# Homo sapiens Histone-lysine N-methyltransferase SETDB2 (SETDB2)

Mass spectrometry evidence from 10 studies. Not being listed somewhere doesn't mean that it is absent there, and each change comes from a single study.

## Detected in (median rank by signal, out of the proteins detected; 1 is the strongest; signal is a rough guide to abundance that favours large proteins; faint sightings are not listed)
LS180 cells — #4100 of 11000 (1 study)
OCI-Ly1 cells — #4400 of 7900 (1 study)
iPSC-derived macrophages — #6000 of 9100 (1 study)

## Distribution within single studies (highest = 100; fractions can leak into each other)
COG-LL-355h cells 100, MN-60 cells 97, MHH-CALL-4 cells 97, SUP-B15 cells 89, down to COG-LL-332h cells 27

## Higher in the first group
day 3 of neuronal differentiation vs undifferentiated iPSCs [human KOLF2.1J iPSCs differentiated into neurons in culture]: 1.8× (n=5)
CDS2 knockout vs control sgRNA [human SK-MEL-2 melanoma cells]: 1.6× (n=4)

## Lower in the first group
EBV infection (14 days) vs uninfected [primary B cells isolated from human peripheral blood and cultured]: 1.5× (n=3)
1 nM R1881 for 28 h vs DMSO [human VCaP prostate cancer cells after 2 days in hormone-deprived medium]: 2.1× (n=3)

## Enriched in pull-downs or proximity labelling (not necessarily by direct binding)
H3K9me3-targeted ProtA-Turbo vs IgG-targeted control [streptavidin pull-downs after antibody-targeted ProtA-Turbo biotinylation in human U937 cells]: 23× (n=3)

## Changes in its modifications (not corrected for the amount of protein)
T568 phosphorylation (Q96T68): DYRK1B-SFB overexpression (doxycycline, 36 h) vs DYRK1B control line [human RPE1 epithelial cells]: 1.5× lower (n=2)